Pleurotus ostreatus PLEOSDRAFT_1071767, Alanine--glyoxylate transaminase

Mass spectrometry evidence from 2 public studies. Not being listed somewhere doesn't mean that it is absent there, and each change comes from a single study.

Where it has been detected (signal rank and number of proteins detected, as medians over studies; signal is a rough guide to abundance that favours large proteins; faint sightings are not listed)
- cultured cells — rank 600 of 3500 (2 studies, 520 to 680)

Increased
- xylose only vs glucose only as carbon source — Pleurotus ostreatus mycelium grown in submerged culture — 1.7-fold (n=2)
- 30% glucose/70% xylose vs glucose only as carbon source — Pleurotus ostreatus mycelium grown in submerged culture — 1.6-fold (n=2)